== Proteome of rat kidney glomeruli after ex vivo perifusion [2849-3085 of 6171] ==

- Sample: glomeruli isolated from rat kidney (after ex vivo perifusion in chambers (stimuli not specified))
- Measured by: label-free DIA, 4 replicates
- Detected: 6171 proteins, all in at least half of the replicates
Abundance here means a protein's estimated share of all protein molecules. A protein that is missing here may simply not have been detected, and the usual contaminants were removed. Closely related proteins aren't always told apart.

2849. Rps6ka1, Ribosomal protein S6 kinase alpha-1 [Q63531] | 12 ppm
2850. Mrpl51, Large ribosomal subunit protein mL51 [D3ZPE6] | 12 ppm
2851. Selenof, Selenoprotein F [Q923V8] | 12 ppm
2852. Mars2, Methionine--tRNA ligase, mitochondrial [D4A9V7] | 12 ppm
2853. Rab38, Ras-related protein Rab [Q63483] | 12 ppm
2854. Klhdc7a, Kelch domain containing 7A [M0R439] | 12 ppm
2855. Mark3, MAP/microtubule affinity-regulating kinase 3 [Q8VHF0] | 12 ppm
2856. C1h19orf12, Similar to CG3740-PA [D3ZWS2] | 12 ppm
2857. Tollip, Toll-interacting protein [A2RUW1] | 12 ppm
2858. Pdpk1, 3-phosphoinositide-dependent protein kinase 1 [O55173] | 12 ppm
2859. Cnnm3, Metal transporter [D4ACK7] | 12 ppm
2860. Yme1l1, ATP-dependent zinc metalloprotease YME1L1 [Q925S8] | 12 ppm
2861. Upp1, Uridine phosphorylase [F7F0D5] | 12 ppm
2862. Odr4, Protein odr-4 homolog [A0A8I6AVP7] | 12 ppm
2863. Cyp4f1, Cytochrome P450 4F1 [P33274] | 12 ppm
2864. Arhgef7, Rho guanine nucleotide exchange factor 7 [O55043] | 12 ppm
2865. Masp1, Mannan-binding lectin serine protease 1 [Q8CHN8] | 12 ppm
2866. Rufy3, Protein RUFY3 [Q5FVJ0] | 11 ppm
2867. Nemf, Nuclear export mediator factor [A0A8I6ARH7] | 11 ppm
2868. Tcaf2c, TRPM8 channel associated factor 2C [M0RBL7] | 11 ppm
2869. Strap, Serine-threonine kinase receptor-associated protein [Q5XIG8] | 11 ppm
2870. Sumf1, Sulfatase modifying factor 1 [D4A7I8] | 11 ppm
2871. Fam50a, Family with sequence similarity 50, member A [G3V9M8] | 11 ppm
2872. Trappc9, Trafficking protein particle complex subunit 9 [E9PU02] | 11 ppm
2873. Tmppe, Transmembrane protein with metallophosphoesterase domain [A0A8I6A1H4] | 11 ppm
2874. Triobp, TRIO and F-actin binding protein [A0A0G2K1P8] | 11 ppm
2875. Dpyd, Dihydropyrimidine dehydrogenase [NADP(+)] [O89000] | 11 ppm
2876. Grm3, Metabotropic glutamate receptor 3 [P31422] | 11 ppm
2877. Mrpl55, Mitochondrial ribosomal protein L55 [D3ZF99] | 11 ppm
2878. Tsc22d1, TSC22 domain family protein 1 [P62501] | 11 ppm
2879. Syne2, Spectrin repeat containing nuclear envelope protein 2 [A0A8I5ZNW6] | 11 ppm
2880. Map4k4, non-specific serine/threonine protein kinase [A0A8I5ZLV4] | 11 ppm
2881. Ndufaf7, Protein arginine methyltransferase NDUFAF7, mitochondrial [Q5XI79] | 11 ppm
2882. Ogfod3, 2-oxoglutarate and iron-dependent oxygenase domain-containing protein 3 [Q5M843] | 11 ppm
2883. Mfn2, Mitofusin-2 [Q8R500] | 11 ppm
2884. Akr1e2, 1,5-anhydro-D-fructose reductase [Q5U1Y4] | 11 ppm
2885. Pitpnc1, Phosphatidylinositol transfer protein, cytoplasmic 1 [A0A8I6AKK7] | 11 ppm
2886. Vps33a, Vacuolar protein sorting-associated protein 33A [Q63615] | 11 ppm
2887. Gde1, Glycerophosphodiester phosphodiesterase 1 [Q9JL55] | 11 ppm
2888. Ppm1k, Protein phosphatase Mn(2+)-dependent 1K [A6K136] | 11 ppm
2889. Drg2, Developmentally regulated GTP binding protein 2 [A0A0G2KAI8] | 11 ppm
2890. Dach1, Dachshund family transcription factor 1 [F1M0Y6] | 11 ppm
2891. Snrpc, U1 small nuclear ribonucleoprotein C [D3ZCL3] | 11 ppm
2892. Erc1, ELKS/Rab6-interacting/CAST family member 1 [Q811U3] | 11 ppm
2893. Q6MG12, Uncharacterized protein C6orf136 homolog | 11 ppm
2894. Abi3, ABI family, member 3 [Q6AYC6] | 11 ppm
2895. Chordc1, Cysteine and histidine-rich domain-containing protein 1 [D4A4T9] | 11 ppm
2896. Snapin, SNARE-associated protein Snapin [P60192] | 11 ppm
2897. Cdc23, Cell division cycle 23 [A0A8I6ANL9] | 11 ppm
2898. Cbx3, Chromo domain-containing protein [D3ZRS6] | 11 ppm
2899. Bnip1, Vesicle transport protein SEC20 [Q8VHI8] | 11 ppm
2900. Slc30a7, Zinc transporter 7 [Q5BJM8] | 11 ppm
2901. Abcc3, ATP-binding cassette sub-family C member 3 [O88563] | 11 ppm
2902. Mrpl3, Large ribosomal subunit protein uL3m [P18665] | 11 ppm
2903. Rnase4, Ribonuclease 4 [O55004] | 11 ppm
2904. Abcc4, ATP-binding cassette subfamily C member 4 [F1M3J4] | 11 ppm
2905. Itih1, Inter-alpha-trypsin inhibitor heavy chain H1 [F7EYX4] | 11 ppm
2906. Grb10, Growth factor receptor-bound protein 10 [P0CE43] | 11 ppm
2907. Bag6, Large proline-rich protein BAG6 [Q6MG49] | 11 ppm
2908. Cd99l2, CD99 antigen-like protein 2 [Q8R1R5] | 11 ppm
2909. Snw1, SNW domain-containing protein 1 [A0A8I5ZP60] | 11 ppm
2910. C1qc, Complement C1q subcomponent subunit C [P31722] | 11 ppm
2911. Rbsn, Rabenosyn, RAB effector [D3ZL11] | 11 ppm
2912. Cirbp, Cold-inducible RNA-binding protein [P60825] | 11 ppm
2913. Col12a1, Collagen alpha-1(XII) chain [P70560] | 11 ppm
2914. Manba, Beta-mannosidase [Q4FZV0] | 11 ppm
2915. Mrpl18, Mitochondrial ribosomal protein L18 [A0A8I6AV53] | 11 ppm
2916. Aldh1b1, Aldehyde dehydrogenase X, mitochondrial [Q66HF8] | 11 ppm
2917. Osbpl8, Oxysterol-binding protein [A0A0G2JXN8] | 11 ppm
2918. Slc67a1, Solute carrier family 22 member 18 [Q6AY78] | 11 ppm
2919. Col4a6, Collagen type IV alpha 6 chain [A0A0G2K601] | 11 ppm
2920. Rab34, Ras-related protein Rab-34 [Q5U1Y1] | 11 ppm
2921. Gnl1, Guanine nucleotide-binding protein-like 1 [Q6MG06] | 11 ppm
2922. Adgrf5, Adhesion G protein-coupled receptor F5 [Q9WVT0] | 11 ppm
2923. Stx11, Syntaxin 11 [A0A0G2K516] | 11 ppm
2924. Them6, Protein THEM6 [Q5XIE1] | 11 ppm
2925. Supt16h, FACT complex subunit [A0A8I5ZJ57] | 11 ppm
2926. Il6st, Interleukin-6 receptor subunit beta [P40190] | 11 ppm
2927. Ccdc50, Coiled-coil domain-containing protein 50 [Q810U0] | 11 ppm
2928. Lpl, Lipoprotein lipase [Q06000] | 11 ppm
2929. Coro7, Coronin-7 [O35828] | 11 ppm
2930. Borcs7, BLOC-1-related complex subunit 7 [D3ZLX2] | 11 ppm
2931. Nudt2, Bis(5'-nucleosyl)-tetraphosphatase [asymmetrical] [Q6PEC0] | 11 ppm
2932. P2rx7, P2X purinoceptor 7 [Q64663] | 11 ppm
2933. Cgref1, Cell growth regulator with EF hand domain protein 1 [P97586] | 11 ppm
2934. Acot1, Acyl-coenzyme A thioesterase 1 [O88267] | 11 ppm
2935. Nudt8, Nudix hydrolase 8 [D3ZEH6] | 11 ppm
2936. Q5M951, UPF0688 protein C1orf174 homolog | 11 ppm
2937. Kpna4, Karyopherin subunit alpha 4 [F7FQB8] | 11 ppm
2938. Raph1, Ras association (RalGDS/AF-6) and pleckstrin homology domains 1 [A0A8I6A272] | 11 ppm
2939. Pkp4, Plakophilin 4 [A0A8I6A880] | 11 ppm
2940. Rbm17, Splicing factor 45 [Q6AY02] | 11 ppm
2941. Gmps, GMP synthase [glutamine-hydrolyzing] [Q4V7C6] | 11 ppm
2942. Cd74, H-2 class II histocompatibility antigen gamma chain [P10247] | 11 ppm
2943. Impact, Protein IMPACT [Q5GFD9] | 11 ppm
2944. Mthfd1l, formate--tetrahydrofolate ligase [B2GUZ3] | 11 ppm
2945. Kctd12b, Similar to potassium channel tetramerisation domain containing 12b [A0A8I6A7D3] | 11 ppm
2946. Nubpl, NUBP iron-sulfur cluster assembly factor like [D3ZFQ3] | 11 ppm
2947. Gtf2a1, Transcription initiation factor IIA subunit 1 [O08949] | 11 ppm
2948. Afap1l2, Actin filament associated protein 1-like 2 [A0A8I6ARV2] | 11 ppm
2949. Gla, Alpha-galactosidase [D3ZJF9] | 11 ppm
2950. Lrch4, Leucine rich repeats and calponin homology domain containing 4 [E9PSW6] | 11 ppm
2951. Bicd2, BICD cargo adaptor 2 [Q496Z1] | 11 ppm
2952. Acsm5, Acyl-coenzyme A synthetase ACSM5, mitochondrial [Q6AYT9] | 11 ppm
2953. Dapk3, Death-associated protein kinase 3 [O88764] | 11 ppm
2954. Gja5, Gap junction alpha-5 protein [P28234] | 11 ppm
2955. Ik, Protein Red [Q66HG8] | 11 ppm
2956. Zfp326, DBIRD complex subunit ZNF326 [A0A096MKE5] | 11 ppm
2957. Rab3gap2, Rab3 GTPase-activating protein non-catalytic subunit [Q5U1Z0] | 11 ppm
2958. Itga5, Integrin subunit alpha 5 [A0A8I5YCC9] | 11 ppm
2959. Mrpl38, Large ribosomal subunit protein mL38 [Q5PQN9] | 11 ppm
2960. Cluh, Clustered mitochondria protein homolog [A0A0U1RRV5] | 10 ppm
2961. Stk38, Serine/threonine kinase 38 [A0A8I5ZLY4] | 10 ppm
2962. Hsdl1, Inactive hydroxysteroid dehydrogenase-like protein 1 [Q4V8B7] | 10 ppm
2963. Cox4i2, Cytochrome c oxidase subunit 4 isoform 2, mitochondrial [Q91Y94] | 10 ppm
2964. Man1a2, alpha-1,2-Mannosidase [D3ZR49] | 10 ppm
2965. Golga2, Golgin subfamily A member 2 [Q62839] | 10 ppm
2966. Mrpl21, Large ribosomal subunit protein bL21m [D3ZMR9] | 10 ppm
2967. Mrps28, Mitochondrial ribosomal protein S28 [A0A8I6AH21] | 10 ppm
2968. Parp3 [Q5U2U3] | 10 ppm
2969. Lars2, leucine--tRNA ligase [A0A8I5ZU78] | 10 ppm
2970. Lars1, leucine--tRNA ligase [Q5PPJ6] | 10 ppm
2971. Becn1, Beclin-1 [Q91XJ1] | 10 ppm
2972. Slc27a4, long-chain-fatty-acid--CoA ligase [G3V7V3] | 10 ppm
2973. Rab11fip5, RAB11 family interacting protein 5 [A0A0G2K4A0] | 10 ppm
2974. Prkaa1, 5'-AMP-activated protein kinase catalytic subunit alpha-1 [P54645] | 10 ppm
2975. Gart, Trifunctional purine biosynthetic protein adenosine-3 [G3V918] | 10 ppm
2976. Me3, Malic enzyme [A0A8I6AK15] | 10 ppm
2977. Slc30a5, Zinc transporter [D3ZY54] | 10 ppm
2978. Acox3, Peroxisomal acyl-coenzyme A oxidase 3 [Q63448] | 10 ppm
2979. Gabpa, GA binding protein transcription factor subunit alpha [D4ACQ9] | 10 ppm
2980. Baz1b, Bromodomain adjacent to zinc finger domain, 1B [A0A8I6ALC2] | 10 ppm
2981. Dennd4b, DENN domain containing 4B [F1LTT7] | 10 ppm, found in 3 of 4
2982. Cpped1, Serine/threonine-protein phosphatase CPPED1 [Q66H71] | 10 ppm
2983. Itih3, Inter-alpha-trypsin inhibitor heavy chain H3 [Q63416] | 10 ppm
2984. Mcu, Calcium uniporter protein [A0A0G2K059] | 10 ppm
2985. Pnpla6, Patatin-like phospholipase domain containing 6 [M0R715] | 10 ppm
2986. Ociad2, OCIA domain containing 2 [A0A8I5ZV64] | 10 ppm
2987. Sephs2, selenide, water dikinase [A6I9N8] | 10 ppm
2988. Scly, Selenocysteine lyase [Q68FT9] | 10 ppm
2989. Trappc1, Trafficking protein particle complex subunit 1 [Q2KMM2] | 10 ppm
2990. Atp11c, Phospholipid-transporting ATPase [A0A8I5ZV31] | 10 ppm
2991. Synm, Synemin [G3V9G5] | 10 ppm
2992. Pnkp, Polynucleotide kinase 3'-phosphatase [A0A0G2JUH4] | 10 ppm
2993. Dpy19l1, Protein C-mannosyl-transferase DPY19L1 [D4AD75] | 10 ppm
2994. Osgep, tRNA N6-adenosine threonylcarbamoyltransferase [Q9WVS2] | 10 ppm
2995. Stam, Signal transducing adaptor molecule [B5DF55] | 10 ppm
2996. Srp68, Signal recognition particle subunit SRP68 [B2RYI2] | 10 ppm
2997. Hbs1l, HBS1-like protein [Q6AXM7] | 10 ppm
2998. Tsr2, Pre-rRNA-processing protein TSR2 homolog [A0A8I5ZLR7] | 10 ppm
2999. ENSRNOG00000067246, RRM domain-containing protein [A0A8I6A4I6] | 10 ppm
3000. Arhgap45, Rho GTPase activating protein 45 [A0A8I5ZKS6] | 10 ppm
3001. Ppme1, Protein phosphatase methylesterase 1 [Q4FZT2] | 10 ppm
3002. Abcd4, ATP binding cassette subfamily D member 4 [D4A576] | 10 ppm
3003. Vac14, Protein VAC14 homolog [Q80W92] | 10 ppm
3004. Fndc3b, Fibronectin type III domain containing 3B [D4A0W7] | 10 ppm
3005. Tbc1d9b, TBC1 domain family member 9B [F1LRL4] | 10 ppm
3006. Serpina3c, Serine (or cysteine) proteinase inhibitor, clade A, member 3C [A0A0G2JSK1] | 10 ppm
3007. Fam32a, Protein FAM32A [B2RYG1] | 10 ppm
3008. Prkch, Protein kinase C eta type [Q64617] | 10 ppm
3009. Mrpl54, Large ribosomal subunit protein mL54 [D3Z9K2] | 10 ppm, found in 3 of 4
3010. Nae1, NEDD8-activating enzyme E1 regulatory subunit [Q9Z1A5] | 10 ppm
3011. Mrps2, Mitochondrial ribosomal protein S2 [D3ZY44] | 9.9 ppm
3012. Arsl, Arylsulfatase E [Q32KK0] | 9.9 ppm
3013. Frmd8, FERM domain-containing protein 8 [Q5U2R3] | 9.9 ppm
3014. Hax1, HCLS1-associated protein X-1 [Q7TSE9] | 9.9 ppm
3015. Fcrl1, Fc receptor-like 1 [A0A8I6ASK6] | 9.9 ppm
3016. Brox, BRO1 domain-containing protein BROX [Q4V8K5] | 9.9 ppm
3017. Tsn, Translin [E9PT79] | 9.9 ppm
3018. Ptprd, protein-tyrosine-phosphatase [A0A8I6A1V1] | 9.9 ppm
3019. Frg1, FSHD region gene 1 [A0A8I5Y7V3] | 9.9 ppm
3020. Tmem223, Transmembrane protein 223 [D4AC93] | 9.9 ppm
3021. Arvcf, Splicing regulator ARVCF [B4F7F3] | 9.9 ppm
3022. Usp15, Ubiquitin carboxyl-terminal hydrolase 15 [Q9R085] | 9.9 ppm
3023. Dtna, Dystrobrevin [A0A8I5ZQM2] | 9.9 ppm
3024. Clmn, Calmin [A0A8I5ZQ75] | 9.8 ppm
3025. Pdxdc1, Pyridoxal-dependent decarboxylase domain-containing protein 1 [A0A0G2K8S0] | 9.8 ppm
3026. Ergic2, Endoplasmic reticulum-Golgi intermediate compartment protein [A0A0G2JYN4] | 9.8 ppm
3027. Lrrc1, Leucine rich repeat containing 1 [G3V6R4] | 9.8 ppm
3028. Cpd, Carboxypeptidase D [Q9JHW1] | 9.8 ppm
3029. Pabpn1, Poly(A) binding protein, nuclear 1 [G3V7Z8] | 9.8 ppm
3030. Supt5h, Transcription elongation factor SPT5 [A0A8I5ZQE4] | 9.8 ppm
3031. Slc38a3, Sodium-coupled neutral amino acid transporter 3 [Q9JHZ9] | 9.8 ppm
3032. Aak1, AP2-associated protein kinase 1 [P0C1X8] | 9.8 ppm
3033. Epn2, Epsin-2 [Q9Z1Z3] | 9.8 ppm
3034. Gtpbp3, 5-taurinomethyluridine-[tRNA] synthase subunit GTPB3, mitochondrial [Q5PQQ1] | 9.7 ppm
3035. Yy1, Transcription factor YY1 [Q8CHJ4] | 9.7 ppm
3036. Sec24b, SEC24 homolog B, COPII coat complex component [D3ZW15] | 9.7 ppm
3037. Atp6ap2, Renin receptor [Q6AXS4] | 9.7 ppm
3038. Itpkb, Inositol-trisphosphate 3-kinase B [P42335] | 9.7 ppm
3039. Lrrc8d, Volume-regulated anion channel subunit LRRC8D [Q5U308] | 9.7 ppm
3040. Washc1, WASH complex subunit 1 [B2RYF7] | 9.7 ppm
3041. Bak1, BCL2-antagonist/killer 1 [F7EQF3] | 9.7 ppm
3042. Fam185a, Family with sequence similarity 185, member A [A0A8I6AHV7] | 9.7 ppm
3043. Palm3, Interleukin 27 receptor subunit alpha [D4A1J3] | 9.7 ppm
3044. Mybbp1a, Myb-binding protein 1A [O35821] | 9.7 ppm
3045. Myo5b, Unconventional myosin-Vb [P70569] | 9.6 ppm
3046. Ubxn6, UBX domain protein 6 [A0A0G2K012] | 9.6 ppm
3047. Smarca4, SWI/SNF-related matrix-associated actin-dependent regulator of chromatin subfamily A member 4 [Q8K1P7] | 9.6 ppm
3048. Rftn1, Raftlin lipid raft linker 1 [G3V7I2] | 9.6 ppm
3049. Pip4p1, Type 1 phosphatidylinositol 4,5-bisphosphate 4-phosphatase [Q5PPM8] | 9.6 ppm
3050. Nebl, Nebulette [D4A164] | 9.6 ppm
3051. Polr2e, DNA-directed RNA polymerases I, II, and III subunit RPABC1 [B0BNE2] | 9.6 ppm
3052. Vps11, Vacuolar protein sorting-associated protein 11 homolog [D3ZTB4] | 9.6 ppm
3053. Gopc, Golgi associated PDZ and coiled-coil motif containing [A0A8I5ZTW6] | 9.6 ppm
3054. Afg3l1, AFG3 (ATPase family gene 3)-like 1 [A0A8I5ZQ14] | 9.6 ppm
3055. Ctsh, Pro-cathepsin H [P00786] | 9.5 ppm
3056. Rab33b, RAB33B, member RAS oncogene family [F1LW77] | 9.5 ppm
3057. Mtmr2, Phosphatidylinositol-3,5-bisphosphate 3-phosphatase MTMR2 [A0A8I5ZTB8] | 9.5 ppm
3058. Nox4, NADPH oxidase 4 [Q924V1] | 9.5 ppm
3059. Arhgap17, Rho GTPase-activating protein 17 [Q99N37] | 9.5 ppm
3060. Mrpl1, Mitochondrial ribosomal protein L1 [A0A0G2JUV4] | 9.5 ppm
3061. Lemd3, LEM domain containing 3 [A0A8I6GK62] | 9.5 ppm
3062. Syne3, Spectrin repeat containing, nuclear envelope family member 3 [A0A0G2K4T9] | 9.5 ppm
3063. Golph3l, Golgi phosphoprotein 3-like [Q66H74] | 9.5 ppm
3064. Ptpn23, Tyrosine-protein phosphatase non-receptor type 23 [O88902] | 9.5 ppm
3065. Hmbox1, Homeobox containing 1 [A0A8I6GJY0] | 9.5 ppm
3066. Elmod2, ELMO domain containing 2 [D3ZNV6] | 9.4 ppm
3067. Epb41l1, Band 4.1-like protein 1 [Q9WTP0] | 9.4 ppm
3068. Cog4, Conserved oligomeric Golgi complex subunit 4 [D3ZZM3] | 9.4 ppm
3069. Rnf185, E3 ubiquitin-protein ligase RNF185 [Q568Y3] | 9.4 ppm
3070. Chst14, Carbohydrate sulfotransferase [M0R8Y4] | 9.4 ppm
3071. Mrps24, Mitochondrial ribosomal protein S24 [A9UMV2] | 9.4 ppm
3072. Ston1, Stonin-1 [A0A8I6A974] | 9.4 ppm
3073. Dnajb6, DnaJ homolog subfamily B member 6 [Q6AYU3] | 9.4 ppm
3074. Stub1, E3 ubiquitin-protein ligase CHIP [A6HD62] | 9.4 ppm
3075. Papss1, 3'-phosphoadenosine 5'-phosphosulfate synthase 1 [A0A0G2K0L0] | 9.3 ppm
3076. Zc3h18, Zinc finger CCCH domain-containing protein 18 [Q6TQE1] | 9.3 ppm
3077. Slco1a1, Solute carrier organic anion transporter family member 1A1 [P46720] | 9.3 ppm
3078. Dnajc30, DnaJ (Hsp40) homolog, subfamily C, member 30 [A6J0F1] | 9.3 ppm
3079. Ipo9, Importin 9 [D4A857] | 9.3 ppm
3080. Nek9, non-specific serine/threonine protein kinase [A0A8I6AQL7] | 9.3 ppm
3081. Sin3a, SIN3 transcription regulator family member A [D3ZBP2] | 9.3 ppm
3082. Scamp5, Secretory carrier-associated membrane protein 5 [Q9JKE3] | 9.3 ppm, found in 3 of 4
3083. Oxnad1, Oxidoreductase NAD-binding domain-containing protein 1 [A0A0G2K466] | 9.3 ppm
3084. Wdr20, WD repeat domain 20 [D3ZVJ9] | 9.3 ppm
3085. Trim35, E3 ubiquitin-protein ligase TRIM35 [Q5RKG6] | 9.3 ppm